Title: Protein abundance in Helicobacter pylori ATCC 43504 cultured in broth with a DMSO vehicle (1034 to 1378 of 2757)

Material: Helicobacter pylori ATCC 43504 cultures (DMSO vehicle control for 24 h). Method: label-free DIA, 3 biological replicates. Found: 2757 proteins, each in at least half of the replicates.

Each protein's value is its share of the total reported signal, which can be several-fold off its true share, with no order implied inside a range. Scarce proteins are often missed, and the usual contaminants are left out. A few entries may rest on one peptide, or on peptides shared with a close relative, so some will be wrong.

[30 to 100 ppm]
  D,D-heptose 1,7-bisphosphate phosphatase (AA973_02375)
  Competence protein ComGF (AA973_03095)
  Membrane protein (AA973_03730)
  Potassium channel protein (AA973_03985)
  Transporter (AA973_04285)
  tRNA methyltransferase (AA973_04560)
  AbcD (abcD)
  Lipooligosaccharide 5G8 epitope biosynthesis-associated protein (Lex2B) (ACM37_00850)
  Zinc ABC transporter substrate-binding protein (ACM37_01125)
  Membrane protein (ACM37_03590)
  Lipid A biosynthesis lauroyl acyltransferase (ACM37_07730)
  Acetone carboxylase gamma subunit (acxC)
  Alanine--tRNA ligase (alaS)
  Septum site-determining protein (AM496_04955)
  DUF3240 domain-containing protein (AM496_05495)
  M23 family metallopeptidase (AM496_06240)
  AAA family ATPase (AM496_07670)
  3-phosphoshikimate 1-carboxyvinyltransferase (aroA)
  3-phosphoshikimate 1-carboxyvinyltransferase (aroA)
  Chorismate synthase (aroC)
  Type II toxin-antitoxin system mRNA interferase toxin, RelE/StbE family (B0X28_00240)
  Uncharacterized protein (B0X28_02320)
  Membrane protein (B0X28_02655)
  ABC transporter (B0X29_04710)
  Mechanosensitive ion channel family protein (B0X29_06640)
  Addiction module toxin, HicA family (B0X31_05405)
  Peroxidase (B0X40_01755)
  Mechanosensitive ion channel family protein (B0X40_03750)
  Uncharacterized protein (B0X45_03270)
  DNA-binding protein (B0X54_04760)
  Type II toxin-antitoxin system mRNA interferase toxin, RelE/StbE family (B0X54_05585)
  Sodium/glutamate symporter (B0X55_04225)
  Outer membrane beta-barrel protein HofB (B0X56_03950)
  Bifunctional metallophosphatase/5'-nucleotidase (B0X58_00825)
  DUF2443 domain-containing protein (B0X60_06575)
  Uncharacterized protein (B0X61_00050)
  Cag pathogenicity island protein (B0X66_00005)
  Tat pathway signal protein (B0X66_00750)
  ABC transporter permease (B0X69_05790)
  Uncharacterized protein (BB436_05730)
  Uncharacterized protein (BB437_03945)
  Uncharacterized protein (BCM300_00997)
  ATP F0F1 synthase subunit B (BCM300_01430)
  NADPH quinone reductase MdaB (BGL64_05465)
  Type I restriction enzyme endonuclease subunit (BGL75_02775)
  Periplasmic protein (BGL75_02980)
  Adenosylmethionine-8-amino-7-oxononanoate aminotransferase (bioA)
  Biotin synthase (bioB)
  Bifunctional ligase/repressor BirA (birA)
  Cytochrome c oxidase accessory protein CcoG (BIZ48_01955)
  Lipoprotein (BIZ48_02315)
  LPP20 lipofamily protein (BZK19_03740)
  Outer membrane protein (BZK22_00160)
  Poly E-rich protein (C2R50_04325)
  Flagellar assembly protein FliH (C2R50_07375)
  ABC transporter substrate-binding protein (C2R66_02575)
  Siderophore-mediated iron transporter (C2R69_03290)
  Type I restriction enzyme endonuclease subunit (C2R72_08010)
  Cag pathogenicity island protein (C2R88_00990)
  Cag pathogenicity island protein 13 (cag13)
  Cag pathogenicity island protein 8 (cag8)
  Cag pathogenicity island protein 26 (cagA)
  Cytochrome c biogenesis protein CcsA (ccsA)
  Chemotaxis protein (cheV2)
  Chemotaxis protein CheW (cheW)
  Coenzyme A biosynthesis bifunctional protein CoaBC (coaBC)
  Dephospho-CoA kinase (coaE)
  NAD-dependent protein deacylase (cobB)
  Competence protein ComM (comM)
  Copper-transporting ATPase (copA_2)
  Magnesium transport protein CorA (corA)
  Serine/threonine-protein kinase CtkA (ctkA)
  8-amino-7-oxononanoate synthase (CV728_03480)
  Type II toxin-antitoxin system HicB family antitoxin (D8X81_05260)
  D-amino acid dehydrogenase small subunit (dadA)
  Penicillin-binding protein (DD741_03830)
  Lipopolysaccharide biosynthesis protein (DD741_03935)
  Menaquinone biosynthesis decarboxylase (DD747_01685)
  Uncharacterized protein (DD747_04535)
  Outer membrane protein (DD767_01540)
  Bifunctional folylpolyglutamate synthase/dihydrofolate synthase (DD775_07770)
  ABC transporter permease (DDP37_04375)
  GTPase Der (der)
  D-lactate dehydrogenase (cytochrome) (dld)
  Chromosomal replication initiator protein DnaA (dnaA)
  Replicative DNA helicase (dnaB)
  Dipeptide ABC transporter, ATP-binding protein (dppD)
  ABC transporter ATP-binding protein (dppF)
  BabC adhesin (E5FPV7)
  SLC13 family permease (EC515_01225)
  Ni/Fe hydrogenase (EC515_04355)
  Energy transducer TonB (EC517_03680)
  Outer membrane protein (EC517_05030)
  Carbon-nitrogen hydrolase family protein (EC518_13375)
  DNA polymerase III subunit beta (EC527_07015)
  Type IV secretory system conjugative DNA transfer family protein (EC527_07125)
  Uncharacterized protein (EC543_02200)
  ABC transporter ATP-binding protein (EC543_03145)
  Type I restriction enzyme endonuclease subunit (EC565_01315)
  Acyl-CoA esterase (EC565_07665)
  PZ11b (EC574_07795)
  Exodeoxyribonuclease III (EC578_00125)
  DUF2018 family protein (EC590_00380)
  DUF493 domain-containing protein (EC590_07340)
  Aminotransferase class V-fold PLP-dependent enzyme (EC594_04810)
  HesA/MoeB/ThiF family protein (EC600_07340)
  Molybdopterin molybdenumtransferase (ECB91_04510)
  Outer membrane protein (ECB91_06860)
  Type I restriction enzyme endonuclease subunit (ECC19_01940)
  CopG family transcriptional regulator (ECC34_03560)
  Endonuclease MutS2 (EDB75_06590)
  Carbonic anhydrase (EDB76_07125)
  Outer membrane protein (EDC13_03555)
  PBP1A family penicillin-binding protein (EDC85_02015)
  NADH-ubiquinone oxidoreductase chain E (EGV97_01435)
  Dihydroorotase (EGV97_03820)
  Cag pathogenicity island protein (EGW01_01005)
  Uncharacterized protein (EPC72_02120)
  Class II aldolase/adducin N-terminal domain-containing protein (EPC72_06660)
  DHH family phosphoesterase (EPC80_03455)
  ATP-binding protein (EPC84_03695)
  ExbD/tolR family transport protein (exbD3)
  Saccharopine dehydrogenase family protein (F7200_03165)
  Polyprenyl synthetase family protein (F7206_07710)
  Radical SAM protein (F7218_01780)
  ABC transporter ATP-binding protein (F7219_02990)
  L-glutamate gamma-semialdehyde dehydrogenase (F7220_00230)
  Ferrous iron transport protein B (feoB)
  Flagellin (flaA)
  Flagellar L-ring protein (flgH)
  Flagellar M-ring protein (fliF)
  Flagellar motor switch protein FliG (fliG)
  tetrahydrofolate synthase (folC)
  GTP cyclohydrolase 1 (folE)
  2-amino-4-hydroxy-6-hydroxymethyldihydropteridine pyrophosphokinase (folK)
  dihydropteroate synthase (folP)
  ATP-dependent zinc metalloprotease FtsH (ftsH_2)
  Glutamine--fructose-6-phosphate aminotransferase [isomerizing] (glmS)
  Bifunctional protein GlmU (glmU)
  Bifunctional protein GlmU (glmU)
  Glycolate oxidase iron-sulfur subunit (glpC)
  Phosphoheptose isomerase (gmhA1)
  D,D-heptose 1,7-bisphosphate phosphatase (gmhB)
  GMP reductase (guaC)
  Membrane protein (GZ76_03000)
  Lytic transglycosylase (GZ76_04100)
  Beta-lactamase (hcpA)
  Protein hydE (HELPY_0736)
  Glutamyl-tRNA reductase (hemA)
  Iron-sulfur cluster carrier protein (HK440_01785)
  tRNA 2-thiocytidine(32) synthetase TtcA (HK440_06550)
  DNA replication regulator family protein (HK440_06830)
  Bifunctional protein HldE (hldE)
  Polyprenyl synthetase (HMPREF0462_0981)
  L-lactate permease (HMPREF1418_01583)
  ATP-binding protein (HPAG1_0413)
  Oligopeptide ABC transporter (HPAG1_1195)
  Competence protein (HPATCC43504_00002)
  Dihydroneopterin aldolase (HPATCC43504_00019)
  Histidine kinase (HPATCC43504_00038)
  Mce related protein (HPATCC43504_00067)
  META domain protein (HPATCC43504_00069)
  PDZ domain-containing protein (HPATCC43504_00229)
  Dentin sialophosphopreproprotein (HPATCC43504_00277)
  McrBC restriction endonuclease system McrB subunit (HPATCC43504_00305)
  Class II aldolase/adducin N-terminal domain-containing protein (HPATCC43504_00309)
  Molybdenum cofactor biosynthesis protein A (HPATCC43504_00314)
  DUF874 family protein (HPATCC43504_00315)
  Inner membrane protein (HPATCC43504_00344)
  Colicin V production protein (HPATCC43504_00378)
  ATP-binding protein (HPATCC43504_00473)
  DNA replication regulator (HPATCC43504_00567)
  Haloacid dehalogenase-like hydrolase (HPATCC43504_00589)
  Recombination protein F (HPATCC43504_00655)
  Uncharacterized protein (HPATCC43504_00738)
  Periplasmic protein (HPATCC43504_00752)
  FeoA domain protein (HPATCC43504_00782)
  Peptidyl-prolyl cis-trans isomerase SurA (HPATCC43504_00856)
  site-specific DNA-methyltransferase (adenine-specific) (HPATCC43504_00864)
  Flagellar protein FlaG (HPATCC43504_00950)
  Highly acidic protein (HPATCC43504_00955)
  Uncharacterized protein (HPATCC43504_00982)
  Long-chain fatty acid outer membranetransporter (HPATCC43504_01035)
  50S ribosomal protein L22 (HPATCC43504_01056)
  Uncharacterized protein (HPATCC43504_01086)
  Helicobacter outer membrane protein (HPATCC43504_01115)
  Cag pathogenicity island protein (HPATCC43504_01199)
  Alpha-(1,3)-fucosyltransferase (HPATCC43504_01228)
  Helicobacter outer membrane protein (HPATCC43504_01234)
  Outer membrane protein (HPATCC43504_01253)
  Uncharacterized protein (HPATCC43504_01360)
  Helicobacter outer membrane protein (HPATCC43504_01426)
  Restriction endonuclease (HPATCC43504_01433)
  Indole-3-glycerol-phosphate synthase (HPATCC43504_01468)
  Helicobacter outer membrane protein (HPATCC43504_01601)
  Uncharacterized protein (HPELS_02595)
  Nucleoid-associated protein HPG27_32 (HPG27_32)
  Amino transferase (HPG27_585)
  ABC-2 type transporter transmembrane domain-containing protein (HPHPA9_1688)
  Uridine diphosphate glucose pyrophosphatase (HPHPH1_0558)
  Inner membrane protein (HPHPH23_0367)
  Putative lipopolysaccharide biosynthesis protein (HPHPH23_0567)
  Outer membrane efflux family protein (HPHPH5B_1276)
  DEAD/DEAH box helicase family protein (HPHPP1_0913)
  VirC1 family protein (HPHPP2_1287)
  Glyceraldehyde-3-phosphate dehydrogenase (HPIN_07080)
  RCK C-terminal domain-containing protein (HPK21_00303)
  Putative nickel-responsive regulator (HPP12_1301)
  Uncharacterized protein (HPPC_04815)
  Outer membrane protein HopL (HPPC_05635)
  FAD linked oxidase, C-terminal domain protein (HPSA50_1340)
  Periplasmic protein (HPSH169_01005)
  Family 25 glycosyl transferase (HPSH169_03190)
  Heptosyltransferase (HPSJM_06435)
  site-specific DNA-methyltransferase (adenine-specific) (hsdM_2)
  Type I restriction enzyme endonuclease subunit (hsdR1)
  Type I restriction enzyme endonuclease subunit (hsdR1)
  Type I restriction enzyme endonuclease subunit (hsdR_1)
  ATP-dependent protease subunit HslV (hslV)
  histidine kinase (hssS)
  Cag pathogenicity island protein Cag1 (I6944_06680)
  Octaprenyl-diphosphate synthase (ispB)
  Bifunctional enzyme IspD/IspF (ispDF)
  4-hydroxy-3-methylbut-2-en-1-yl diphosphate synthase (flavodoxin) (ispG)
  Amino acid abc transporter, ATP-binding protein (jhp_1358)
  2-hydroxyacid dehydrogenase (K750_09420)
  Arabinose 5-phosphate isomerase KdsD (kdsD)
  Cag pathogenicity island protein (L930_01575)
  Conjugal transfer protein TrbB (L930_07675)
  Cytochrome C (L931_07680)
  NADH dehydrogenase subunit G (L931_08195)
  Phospho-2-dehydro-3-deoxyheptonate aldolase (L932_00275)
  Methyltransferase (L934_08230)
  Elongation factor 4 (lepA)
  Elongation factor 4 (lepA)
  Lipid A biosynthesis palmitoleoyltransferase (lpxP)
  Transcription-repair-coupling factor (mfd)
  GDP-mannose-dependent alpha-mannosyltransferase (mgtA)
  Probable septum site-determining protein MinC (minC)
  Phospholipid ABC transporter permeaseprotein MlaE (mlaE)
  tRNA modification GTPase MnmE (mnmE)
  Chorismate dehydratase (mqnA)
  1,4-dihydroxy-6-naphtoate synthase (mqnD)
  UDP-N-acetylenolpyruvoylglucosamine reductase (murB)
  UDP-N-acetylmuramoylalanine--D-glutamate ligase (murD)
  UDP-N-acetylmuramoyl-L-alanyl-D-glutamate--2,6-diaminopimelate ligase (murE)
  UDP-N-acetylmuramoyl-tripeptide--D-alanyl-D-alanine ligase (murF)
  UDP-N-acetylglucosamine--N-acetylmuramyl-(pentapeptide) pyrophosphoryl-undecaprenol N-acetylglucosamine transferase (murG)
  UDP-N-acetylglucosamine--N-acetylmuramyl-(pentapeptide) pyrophosphoryl-undecaprenol N-acetylglucosamine transferase (murG)
  Flagellar motor-switch protein (N202_02810)
  ABC transporter permease (N203_01260)
  ATP-binding protein (N402_01980)
  Membrane protein (N403_01360)
  Uncharacterized protein (N403_01795)
  Ribonucleoside-diphosphate reductase (N407_02345)
  SabA N-terminal extracellular adhesion domain-containing protein (N408_03680)
  3-octaprenyl-4-hydroxybenzoate carboxy-lyase (N409_02940)
  Ferrous iron transporter FeoA-like domain-containing protein (N411_00560)
  Membrane protein (N411_01250)
  Inner membrane protein (N411_02950)
  Urease accessory protein UreG (N411_03415)
  Quinolinate synthase (nadA)
  nicotinate-nucleotide diphosphorylase (carboxylating) (nadC)
  NAD kinase (nadK)
  CMP-N,N'-diacetyllegionaminic acid synthase (neuA)
  Ribonucleoside-diphosphate reductase subunit beta (nrdB)
  Transcription antitermination protein NusB (nusB)
  Glucose/galactose transporter (NY40_0155)
  Orotidine 5'-phosphate decarboxylase (NY40_0619)
  L-lactate permease (NY40_0757)
  Flagellar motor switch protein FliM (NY40_1044)
  Integral membrane protein (NY40_1605)
  Putative cag pathogenicity island protein (OUC_0827)
  RecF/RecN/SMC N terminal domain protein (OUE_0469)
  Sugar isomerase, KpsF/GutQ family protein (OUI_1490)
  Sporulation related domain protein (OUM_0618)
  Cupin domain protein (OUM_1058)
  Neuraminyllactose-binding hemagglutinin (P741_005645)
  Aspartate 1-decarboxylase (panD)
  Penicillin-binding protein 1A (pbp1A)
  DNA 3'-5' helicase (pcrA)
  Endonuclease III (pdg)
  Phosphoglycerate kinase (pgk)
  Phenylalanine--tRNA ligase alpha subunit (pheS)
  Polyphosphate kinase (ppk)
  NAD kinase (ppnK)
  Peptide chain release factor 1 (prfA)
  Peptide chain release factor 2 (prfB)
  Proline--tRNA ligase (proS)
  Phosphatidylserine decarboxylase proenzyme (psd)
  Peptidyl-tRNA hydrolase (pth)
  Formyltetrahydrofolate deformylase (purU)
  Dihydroorotase (pyrC)
  Dihydroorotase (pyrC_1)
  Dihydroorotate dehydrogenase (quinone) (pyrD)
  Dihydroorotate dehydrogenase (quinone) (pyrD_2)
  7-cyano-7-deazaguanine synthase (queC)
  Ribosome-binding factor A (rbfA)
  Oxygen-insensitive NADPH nitroreductase (rdxA)
  Lipopolysaccharide heptosyltransferase 1 (rfaC)
  Type II asparaginase (RGC53_02900)
  GTP cyclohydrolase-2 (ribA)
  3,4-dihydroxy-2-butanone 4-phosphate synthase (ribB)
  3,4-dihydroxy-2-butanone 4-phosphate synthase (ribB)
  Probable endolytic peptidoglycan transglycosylase RlpA (rlpA)
  Ribonuclease 3 (rnc)
  Ribonuclease Y (rny)
  Large ribosomal subunit protein bL34 (rpmH)
  Small ribosomal subunit protein uS13 (rpsM)
  Small ribosomal subunit protein bS16 (rpsP)
  Ribosomal RNA small subunit methyltransferase A (rsmA)
  16S rRNA (Adenine(1518)-N(6)/adenine(1519)-N(6))-dimethyltransferase RsmA (rsmA)
  Ribosomal RNA small subunit methyltransferase E (rsmE)
  L-serine dehydratase (sdaA)
  Protein-export membrane protein SecF (secF)
  Protein-export membrane protein SecG (secG)
  phosphoserine phosphatase (serB)
  Peptidyl-prolyl cis-trans isomerase (slyD)
  Superoxide dismutase (sodB)
  Hydroxyethylthiazole kinase (thiM)
  Homoserine kinase (thrB)
  Thymidylate kinase (tmk)
  Conjugal transfer protein TraG (traG_2)
  tRNA (guanine-N(7)-)-methyltransferase (trmB)
  RNA methyltransferase, TrmH family (trmH)
  tRNA methyltransferase (trmU)
  Tryptophan synthase alpha chain (trpA)
  Tryptophan synthase beta chain (trpB)
  tRNA pseudouridine synthase D (truD)
  Elongation factor Tu (tuf)
  T-protein (tyrA_1)
  T-protein (tyrA_2)
  Class II aldolase/adducin N-terminal domain-containing protein (U064_0456)
  Flagellar synthesis regulator FleN (U064_1243)
  3-octaprenyl-4-hydroxybenzoate carboxy-lyase (ubiD)
  Flavin prenyltransferase UbiX (ubiX)
  Urease accessory protein UreF (ureF)
  UvrABC system protein B (uvrB)
  Valine--tRNA ligase (valS)
  Exodeoxyribonuclease 7 large subunit (xseA)
  Exodeoxyribonuclease 7 small subunit (xseB)
  Exodeoxyribonuclease III (xth)
  Acyl-CoA thioesterase YbgC (ybgC)
  NADP-dependent 3-hydroxy acid dehydrogenaseYdfG (ydfG)
  ABC transporter ATP-binding protein (ytrB)